Proteins of SARS-CoV-2-infected Vero E6 African green monkey kidney cells at 48 hours [1-197 of 3957]

Vero E6 is a kidney epithelial cell line from the African green monkey (Chlorocebus sabaeus). It cannot make type I interferons, which makes it a standard host for growing SARS-CoV-2. These cells were infected with SARS-CoV-2 and harvested 48 hours later as whole-cell lysates, so the sample holds both host and viral proteins.

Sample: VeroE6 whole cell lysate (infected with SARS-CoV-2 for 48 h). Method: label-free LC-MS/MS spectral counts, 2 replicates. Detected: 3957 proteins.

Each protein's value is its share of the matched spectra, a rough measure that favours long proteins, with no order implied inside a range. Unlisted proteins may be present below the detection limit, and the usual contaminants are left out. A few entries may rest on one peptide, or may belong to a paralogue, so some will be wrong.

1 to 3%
id	name	matched_species
N	Nucleoprotein	Severe acute respiratory syndrome coronavirus 2
XP_008011433.1	PREDICTED actin, cytoplasmic 2	Chlorocebus sabaeus

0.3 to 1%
gene_or_accession	protein_name	matched_species
S	Spike glycoprotein	Severe acute respiratory syndrome coronavirus 2
XP_007963934.1	PREDICTED LOW QUALITY PROTEIN 60 kDa heat shock protein, mitochondrial	Chlorocebus sabaeus
XP_007965533.1	PREDICTED glyceraldehyde-3-phosphate dehydrogenase	Chlorocebus sabaeus
XP_007968819.1	PREDICTED spectrin beta chain, non-erythrocytic 1 isoform X1	Chlorocebus sabaeus
XP_007970588.1	PREDICTED heat shock protein HSP 90-beta	Chlorocebus sabaeus
XP_007971395.1	PREDICTED tubulin beta chain	Chlorocebus sabaeus
XP_007971587.1	PREDICTED histone H2B type 1-O	Chlorocebus sabaeus
XP_007972341.1	PREDICTED ATP synthase subunit alpha, mitochondrial	Chlorocebus sabaeus
XP_007973837.1	PREDICTED myosin-9	Chlorocebus sabaeus
XP_007978852.1	PREDICTED alpha-enolase	Chlorocebus sabaeus
XP_007981045.1	PREDICTED filamin-C isoform X1	Chlorocebus sabaeus
XP_007986069.1	PREDICTED cytoplasmic dynein 1 heavy chain 1	Chlorocebus sabaeus
XP_007988660.1	PREDICTED ras GTPase-activating-like protein IQGAP1	Chlorocebus sabaeus
XP_007991325.1	PREDICTED filamin-A isoform X1	Chlorocebus sabaeus
XP_007993060.1	PREDICTED elongation factor 2	Chlorocebus sabaeus
XP_007998408.1	PREDICTED LOW QUALITY PROTEIN keratin, type II cytoskeletal 8-like	Chlorocebus sabaeus
XP_007998753.1	PREDICTED DNA-dependent protein kinase catalytic subunit isoform X1	Chlorocebus sabaeus
XP_008000044.1	PREDICTED plectin isoform X13	Chlorocebus sabaeus
XP_008000588.1	PREDICTED vimentin	Chlorocebus sabaeus
XP_008001316.1	PREDICTED tubulin alpha-1B chain	Chlorocebus sabaeus
XP_008001891.1	PREDICTED ATP synthase subunit beta, mitochondrial	Chlorocebus sabaeus
XP_008004232.1	PREDICTED spectrin alpha chain, non-erythrocytic 1 isoform X5	Chlorocebus sabaeus
XP_008004447.1	PREDICTED 78 kDa glucose-regulated protein	Chlorocebus sabaeus
XP_008009437.1	PREDICTED clathrin heavy chain 1 isoform X1	Chlorocebus sabaeus
XP_008011526.1	PREDICTED fatty acid synthase	Chlorocebus sabaeus
XP_008011674.1	PREDICTED elongation factor 1-alpha 1	Chlorocebus sabaeus
XP_008014586.1	PREDICTED annexin A2	Chlorocebus sabaeus
XP_008015592.1	PREDICTED pyruvate kinase PKM	Chlorocebus sabaeus
XP_008019347.1	PREDICTED histone H2AX	Chlorocebus sabaeus
XP_008019453.1	PREDICTED heat shock cognate 71 kDa protein isoform X1	Chlorocebus sabaeus

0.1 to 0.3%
id	protein	matched_species
M	Membrane protein	Severe acute respiratory syndrome coronavirus 2
XP_007958255.1	PREDICTED heat shock protein 105 kDa isoform X1	Chlorocebus sabaeus
XP_007958912.1	PREDICTED importin-5	Chlorocebus sabaeus
XP_007959388.1	PREDICTED T-complex protein 1 subunit epsilon isoform X1	Chlorocebus sabaeus
XP_007960005.1	PREDICTED V-type proton ATPase subunit B, brain isoform	Chlorocebus sabaeus
XP_007961153.1	PREDICTED vinculin isoform X1	Chlorocebus sabaeus
XP_007961417.1	PREDICTED putative hexokinase HKDC1 isoform X2	Chlorocebus sabaeus
XP_007961777.1	PREDICTED LOW QUALITY PROTEIN myoferlin	Chlorocebus sabaeus
XP_007962429.1	PREDICTED eukaryotic translation initiation factor 3 subunit A isoform X1	Chlorocebus sabaeus
XP_007962665.1	PREDICTED glutathione S-transferase P isoform X2	Chlorocebus sabaeus
XP_007963054.1	PREDICTED pyruvate kinase PKM	Chlorocebus sabaeus
XP_007963857.1	PREDICTED T-complex protein 1 subunit theta	Chlorocebus sabaeus
XP_007963860.1	PREDICTED signal transducer and activator of transcription 1-alpha\beta	Chlorocebus sabaeus
XP_007964360.1	PREDICTED bifunctional purine biosynthesis protein PURH isoform X1	Chlorocebus sabaeus
XP_007964393.1	PREDICTED X-ray repair cross-complementing protein 5	Chlorocebus sabaeus
XP_007964808.1	PREDICTED nucleolin	Chlorocebus sabaeus
XP_007965614.1	PREDICTED triosephosphate isomerase	Chlorocebus sabaeus
XP_007965638.1	PREDICTED prohibitin-2	Chlorocebus sabaeus
XP_007966066.1	PREDICTED L-lactate dehydrogenase B chain	Chlorocebus sabaeus
XP_007966394.1	PREDICTED erythrocyte band 7 integral membrane protein	Chlorocebus sabaeus
XP_007966650.1	PREDICTED thioredoxin	Chlorocebus sabaeus
XP_007966967.1	PREDICTED talin-1 isoform X2	Chlorocebus sabaeus
XP_007967062.1	PREDICTED transitional endoplasmic reticulum ATPase isoform X1	Chlorocebus sabaeus
XP_007967690.1	PREDICTED retinal dehydrogenase 1 isoform X1	Chlorocebus sabaeus
XP_007967694.1	PREDICTED annexin A1	Chlorocebus sabaeus
XP_007967804.1	PREDICTED heterogeneous nuclear ribonucleoprotein K	Chlorocebus sabaeus
XP_007968417.1	PREDICTED T-complex protein 1 subunit eta isoform X1	Chlorocebus sabaeus
XP_007968538.1	PREDICTED annexin A4	Chlorocebus sabaeus
XP_007968684.1	PREDICTED T-complex protein 1 subunit delta	Chlorocebus sabaeus
XP_007968690.1	PREDICTED exportin-1 isoform X1	Chlorocebus sabaeus
XP_007968976.1	PREDICTED leucine-rich PPR motif-containing protein, mitochondrial	Chlorocebus sabaeus
XP_007969353.1	PREDICTED CAD protein	Chlorocebus sabaeus
XP_007969440.1	PREDICTED trifunctional enzyme subunit alpha, mitochondrial	Chlorocebus sabaeus
XP_007969684.1	PREDICTED protein disulfide-isomerase A6 isoform X1	Chlorocebus sabaeus
XP_007969797.1	PREDICTED 40S ribosomal protein S7	Chlorocebus sabaeus
XP_007970096.1	PREDICTED 26S proteasome non-ATPase regulatory subunit 2	Chlorocebus sabaeus
XP_007971270.1	PREDICTED heat shock 70 kDa protein 1A\1B	Chlorocebus sabaeus
XP_007971275.1	PREDICTED valine--tRNA ligase isoform X1	Chlorocebus sabaeus
XP_007971329.1	PREDICTED spliceosome RNA helicase DDX39B isoform X1	Chlorocebus sabaeus
XP_007971679.1	PREDICTED histone H3.1-like	Chlorocebus sabaeus
XP_007972183.1	PREDICTED NAD-dependent malic enzyme, mitochondrial	Chlorocebus sabaeus
XP_007972905.1	PREDICTED tubulin beta-6 chain	Chlorocebus sabaeus
XP_007974103.1	PREDICTED aconitate hydratase, mitochondrial isoform X1	Chlorocebus sabaeus
XP_007974110.1	PREDICTED X-ray repair cross-complementing protein 6	Chlorocebus sabaeus
XP_007974741.1	PREDICTED transgelin-2	Chlorocebus sabaeus
XP_007974933.1	PREDICTED lamin	Chlorocebus sabaeus
XP_007974959.1	PREDICTED T-complex protein 1 subunit gamma	Chlorocebus sabaeus
XP_007975237.1	PREDICTED interleukin enhancer-binding factor 2 isoform X1	Chlorocebus sabaeus
XP_007975502.1	PREDICTED Na(+)\H(+) exchange regulatory cofactor NHE-RF3 isoform X1	Chlorocebus sabaeus
XP_007975629.1	PREDICTED sodium\potassium-transporting ATPase subunit alpha-1 isoform X1	Chlorocebus sabaeus
XP_007976654.1	PREDICTED phosphoglucomutase-1 isoform X1	Chlorocebus sabaeus
XP_007976787.1	PREDICTED cofilin-1	Chlorocebus sabaeus
XP_007977146.1	PREDICTED peroxiredoxin-1	Chlorocebus sabaeus
XP_007977473.1	PREDICTED adenylyl cyclase-associated protein 1 isoform X1	Chlorocebus sabaeus
XP_007977721.1	PREDICTED adenylate kinase 2, mitochondrial isoform X1	Chlorocebus sabaeus
XP_007979449.1	PREDICTED T-complex protein 1 subunit zeta	Chlorocebus sabaeus
XP_007979909.1	PREDICTED glycine--tRNA ligase	Chlorocebus sabaeus
XP_007980023.1	PREDICTED heterogeneous nuclear ribonucleoproteins A2\B1 isoform X1	Chlorocebus sabaeus
XP_007980290.1	PREDICTED calcium-binding mitochondrial carrier protein Aralar2 isoform X1	Chlorocebus sabaeus
XP_007980479.1	PREDICTED multidrug resistance protein 1 isoform X1	Chlorocebus sabaeus
XP_007981013.1	PREDICTED staphylococcal nuclease domain-containing protein 1	Chlorocebus sabaeus
XP_007981166.1	PREDICTED aldose reductase	Chlorocebus sabaeus
XP_007981545.1	PREDICTED protein disulfide-isomerase A4	Chlorocebus sabaeus
XP_007982640.1	PREDICTED aminoacylase-1 isoform X2	Chlorocebus sabaeus
XP_007982765.1	PREDICTED transketolase	Chlorocebus sabaeus
XP_007982956.1	PREDICTED filamin-B isoform X1	Chlorocebus sabaeus
XP_007983130.1	PREDICTED PRA1 family protein 3	Chlorocebus sabaeus
XP_007983965.1	PREDICTED V-type proton ATPase catalytic subunit A	Chlorocebus sabaeus
XP_007985145.1	PREDICTED C-1-tetrahydrofolate synthase, cytoplasmic isoform X1	Chlorocebus sabaeus
XP_007986070.1	PREDICTED heat shock protein HSP 90-alpha	Chlorocebus sabaeus
XP_007987226.1	PREDICTED phosphoglycerate mutase 1	Chlorocebus sabaeus
XP_007987439.1	PREDICTED ATP-dependent RNA helicase A isoform X1	Chlorocebus sabaeus
XP_007987678.1	PREDICTED peroxiredoxin-6	Chlorocebus sabaeus
XP_007988200.1	PREDICTED heterogeneous nuclear ribonucleoprotein U isoform X1	Chlorocebus sabaeus
XP_007988856.1	PREDICTED purine nucleoside phosphorylase	Chlorocebus sabaeus
XP_007988925.1	PREDICTED heterogeneous nuclear ribonucleoproteins C1\C2 isoform X3	Chlorocebus sabaeus
XP_007989701.1	PREDICTED ubiquitin-like modifier-activating enzyme 1 isoform X1	Chlorocebus sabaeus
XP_007989972.1	PREDICTED 3-hydroxyacyl-CoA dehydrogenase type-2	Chlorocebus sabaeus
XP_007990330.1	PREDICTED phosphoglycerate kinase 1	Chlorocebus sabaeus
XP_007992732.1	PREDICTED polypyrimidine tract-binding protein 1 isoform X4	Chlorocebus sabaeus
XP_007993125.1	PREDICTED lon protease homolog, mitochondrial isoform X1	Chlorocebus sabaeus
XP_007993639.1	PREDICTED LOW QUALITY PROTEIN neutral alpha-glucosidase AB	Chlorocebus sabaeus
XP_007993643.1	PREDICTED calreticulin	Chlorocebus sabaeus
XP_007993749.1	PREDICTED elongation factor 1-gamma	Chlorocebus sabaeus
XP_007994258.1	PREDICTED heterogeneous nuclear ribonucleoprotein M	Chlorocebus sabaeus
XP_007994447.1	PREDICTED glucose-6-phosphate isomerase	Chlorocebus sabaeus
XP_007994903.1	PREDICTED alpha-actinin-4 isoform X1	Chlorocebus sabaeus
XP_007996048.1	PREDICTED serine\threonine-protein phosphatase 2A 65 kDa regulatory subunit A alpha isoform	Chlorocebus sabaeus
XP_007996635.1	PREDICTED 40S ribosomal protein S5	Chlorocebus sabaeus
XP_007997880.1	PREDICTED annexin A5	Chlorocebus sabaeus
XP_007999421.1	PREDICTED polyadenylate-binding protein 1	Chlorocebus sabaeus
XP_007999422.1	PREDICTED 14-3-3 protein zeta\delta	Chlorocebus sabaeus
XP_007999970.1	PREDICTED nicotinate phosphoribosyltransferase isoform X2	Chlorocebus sabaeus
XP_008000050.1	PREDICTED plectin isoform X19	Chlorocebus sabaeus
XP_008000366.1	PREDICTED rab GDP dissociation inhibitor beta	Chlorocebus sabaeus
XP_008000443.1	PREDICTED peptidyl-prolyl cis-trans isomerase A	Chlorocebus sabaeus
XP_008001282.1	PREDICTED ADP-ribosylation factor 3 isoform X1	Chlorocebus sabaeus
XP_008001692.1	PREDICTED heterogeneous nuclear ribonucleoprotein A1 isoform X1	Chlorocebus sabaeus
XP_008001835.1	PREDICTED citrate synthase, mitochondrial isoform X1	Chlorocebus sabaeus
XP_008002130.1	PREDICTED cullin-associated NEDD8-dissociated protein 1	Chlorocebus sabaeus
XP_008002179.1	PREDICTED T-complex protein 1 subunit beta isoform X1	Chlorocebus sabaeus
XP_008002346.1	PREDICTED keratin, type I cytoskeletal 18	Chlorocebus sabaeus
XP_008002644.1	PREDICTED endoplasmin	Chlorocebus sabaeus
XP_008003024.1	PREDICTED L-lactate dehydrogenase A chain isoform X1	Chlorocebus sabaeus
XP_008003112.1	PREDICTED translational activator GCN1	Chlorocebus sabaeus
XP_008003113.1	PREDICTED 60S acidic ribosomal protein P0	Chlorocebus sabaeus
XP_008003567.1	PREDICTED keratin, type I cytoskeletal 18	Chlorocebus sabaeus
XP_008003680.1	PREDICTED tubulin beta-4B chain	Chlorocebus sabaeus
XP_008004116.1	PREDICTED argininosuccinate synthase isoform X1	Chlorocebus sabaeus
XP_008004231.1	PREDICTED spectrin alpha chain, non-erythrocytic 1 isoform X4	Chlorocebus sabaeus
XP_008004710.1	PREDICTED heterogeneous nuclear ribonucleoprotein Q isoform X1	Chlorocebus sabaeus
XP_008005189.1	PREDICTED 40S ribosomal protein S12	Chlorocebus sabaeus
XP_008005904.1	PREDICTED ezrin	Chlorocebus sabaeus
XP_008005919.1	PREDICTED T-complex protein 1 subunit alpha	Chlorocebus sabaeus
XP_008006160.1	PREDICTED U5 small nuclear ribonucleoprotein 200 kDa helicase	Chlorocebus sabaeus
XP_008007752.1	PREDICTED neuroblast differentiation-associated protein AHNAK	Chlorocebus sabaeus
XP_008007977.1	PREDICTED pre-mRNA-processing-splicing factor 8	Chlorocebus sabaeus
XP_008007997.1	PREDICTED 14-3-3 protein epsilon isoform X1	Chlorocebus sabaeus
XP_008008171.1	PREDICTED profilin-1	Chlorocebus sabaeus
XP_008008172.1	PREDICTED beta-enolase isoform X1	Chlorocebus sabaeus
XP_008008366.1	PREDICTED eukaryotic initiation factor 4A-I	Chlorocebus sabaeus
XP_008009630.1	PREDICTED nucleoside diphosphate kinase B isoform X1	Chlorocebus sabaeus
XP_008010572.1	PREDICTED 116 kDa U5 small nuclear ribonucleoprotein component	Chlorocebus sabaeus
XP_008011137.1	PREDICTED puromycin-sensitive aminopeptidase isoform X1	Chlorocebus sabaeus
XP_008011140.1	PREDICTED importin subunit beta-1	Chlorocebus sabaeus
XP_008011251.1	PREDICTED prohibitin	Chlorocebus sabaeus
XP_008011467.1	PREDICTED protein disulfide-isomerase isoform X1	Chlorocebus sabaeus
XP_008011636.1	PREDICTED ATP-citrate synthase	Chlorocebus sabaeus
XP_008012684.1	PREDICTED core histone macro-H2A.1 isoform X1	Chlorocebus sabaeus
XP_008012753.1	PREDICTED stress-70 protein, mitochondrial	Chlorocebus sabaeus
XP_008012777.1	PREDICTED exportin-2	Chlorocebus sabaeus
XP_008012801.1	PREDICTED matrin-3 isoform X1	Chlorocebus sabaeus
XP_008013036.1	PREDICTED leucine--tRNA ligase, cytoplasmic isoform X1	Chlorocebus sabaeus
XP_008013478.1	PREDICTED nucleophosmin isoform X1	Chlorocebus sabaeus
XP_008013709.1	PREDICTED calnexin	Chlorocebus sabaeus
XP_008015011.1	PREDICTED protein disulfide-isomerase A3	Chlorocebus sabaeus
XP_008015319.1	PREDICTED actin, alpha cardiac muscle 1	Chlorocebus sabaeus
XP_008015799.1	PREDICTED UDP-glucose 6-dehydrogenase	Chlorocebus sabaeus
XP_008016220.1	PREDICTED dolichyl-diphosphooligosaccharide--protein glycosyltransferase subunit 2 isoform X1	Chlorocebus sabaeus
XP_008016570.1	PREDICTED malate dehydrogenase, mitochondrial isoform X1	Chlorocebus sabaeus
XP_008016593.1	PREDICTED heat shock protein beta-1	Chlorocebus sabaeus
XP_008017159.1	PREDICTED eukaryotic translation initiation factor 3 subunit B	Chlorocebus sabaeus
XP_008017609.1	PREDICTED ADP\ATP translocase 2	Chlorocebus sabaeus
XP_008018361.1	PREDICTED 40S ribosomal protein S3	Chlorocebus sabaeus
XP_008018373.1	PREDICTED serpin H1 isoform X1	Chlorocebus sabaeus
XP_008019537.1	PREDICTED adenosylhomocysteinase isoform X1	Chlorocebus sabaeus
YP_009725299.1		Severe acute respiratory syndrome coronavirus 2

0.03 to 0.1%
gene_or_accession	name
AAU11837.1	glutamate dehydrogenase, partial
XP_007960644.1	PREDICTED heterogeneous nuclear ribonucleoprotein F
XP_007962001.1	PREDICTED aspartate aminotransferase, cytoplasmic
XP_007963506.1	PREDICTED lupus La protein
XP_007965254.1	PREDICTED 26S proteasome non-ATPase regulatory subunit 1
XP_007967928.1	PREDICTED isoleucine--tRNA ligase, cytoplasmic
XP_007971081.1	PREDICTED 40S ribosomal protein S10
XP_007977649.1	PREDICTED splicing factor, proline- and glutamine-rich isoform X1
XP_007987159.1	PREDICTED elongation factor Tu, mitochondrial isoform X1
XP_007987705.1	PREDICTED fructose-bisphosphate aldolase A isoform X2
XP_007987887.1	PREDICTED microsomal glutathione S-transferase 3
XP_007991469.1	PREDICTED non-POU domain-containing octamer-binding protein
XP_007991753.1	PREDICTED transaldolase
XP_007993434.1	PREDICTED interleukin enhancer-binding factor 3 isoform X1
XP_008000943.1	PREDICTED integrin beta-1
XP_008002253.1	PREDICTED nucleosome assembly protein 1-like 1 isoform X1
XP_008012600.1	PREDICTED heat shock 70 kDa protein 4 isoform X1
XP_008013066.1	PREDICTED dihydropyrimidinase-related protein 3 isoform X1

The viral nucleoprotein is the most abundant protein detected, ahead of cytoplasmic actin, and the spike glycoprotein also ranks among the top entries, a sign of heavy viral protein production by 48 hours. The rest of the top of the list is typical of a cultured cell line: cytoskeletal proteins, glycolytic enzymes, translation factors and chaperones.